## TG 18:2_35:1

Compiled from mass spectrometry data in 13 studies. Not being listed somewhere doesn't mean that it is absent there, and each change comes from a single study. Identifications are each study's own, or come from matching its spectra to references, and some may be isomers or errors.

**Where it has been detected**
* blood plasma (Homo sapiens); 4 studies
* blood serum (Bos taurus); 1 study
* blood serum (Homo sapiens); 1 study
* umbilical cord blood plasma (Homo sapiens); 1 study
* MCF-7 cells (Homo sapiens); 1 study
* T-47D cells (Homo sapiens); 1 study
* feces (Homo sapiens); 1 study
* A549 cells (Homo sapiens); 1 study
* bone marrow-derived macrophages (Mus musculus); 1 study
* blood plasma (Mus musculus); 1 study
* liver (Mus musculus); 1 study

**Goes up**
* plasma of mice bearing A375 human melanoma xenografts; long-chain triglyceride ketogenic diet vs control diet: 2.8x (n=11)
* plasma of mice bearing A375 human melanoma xenografts; LCT-MCT ketogenic diet vs control diet: 2.3x (n=10)
* plasma of mice bearing WM3000 human melanoma xenografts; long-chain triglyceride ketogenic diet vs control diet: 3.3x (n=12)
* plasma of mice bearing WM3000 human melanoma xenografts; LCT-MCT ketogenic diet vs control diet: 3x (n=12)
* plasma of mice bearing WM47 human melanoma xenografts; long-chain triglyceride ketogenic diet vs control diet: 1.9x (n=7)
* bone marrow-derived macrophages from male C57BL/6J mice; TLR2 ligand (48 h) vs no ligand, both preloaded with acetylated LDL: 1.7x (n=4)
* bone marrow-derived macrophages from male C57BL/6J mice; TLR3 ligand (48 h) vs no ligand, both preloaded with acetylated LDL: 3.5x (n=4)
* bone marrow-derived macrophages from male C57BL/6J mice; TLR4 ligand (48 h) vs no ligand, both preloaded with acetylated LDL: 6.5x (n=4)
* bone marrow-derived macrophages from male C57BL/6J mice; TLR7 ligand (48 h) vs no ligand, both preloaded with acetylated LDL: 6.1x (n=4)
* bone marrow-derived macrophages from male C57BL/6J mice; TLR9 ligand (48 h) vs no ligand, both preloaded with acetylated LDL: 2.2x (n=4)
* bone marrow-derived macrophages differentiated in culture from C57BL/6J mice; TLR3 ligand (24 h) vs untreated: 2.6x (n=4)
* bone marrow-derived macrophages differentiated in culture from C57BL/6J mice; TLR4 ligand (24 h) vs untreated: 1.7x (n=4)
* bone marrow-derived macrophages from C57BL/6J mice; TLR2 ligand (48 h) vs untreated: 2x (n=4)
* bone marrow-derived macrophages from C57BL/6J mice; TLR3 ligand (48 h) vs untreated: 26x (n=4)
* bone marrow-derived macrophages from C57BL/6J mice; TLR4 ligand (48 h) vs untreated: 9.7x (n=4)
* bone marrow-derived macrophages from C57BL/6J mice; TLR7 ligand (48 h) vs untreated: 6x (n=4)
* bone marrow-derived macrophages from C57BL/6J mice; TLR9 ligand (48 h) vs untreated: 3.2x (n=4)
* human MCF-7 breast cancer cells; giredestrant (1 nM, 7 days) vs DMSO: 2.4x (n=4)
* human MCF-7 breast cancer cells; palbociclib (200 nM, 7 days) vs DMSO: 1.8x (n=4)
* human MCF-7 breast cancer cells; giredestrant plus palbociclib (7 days) vs DMSO: 6.2x (n=4)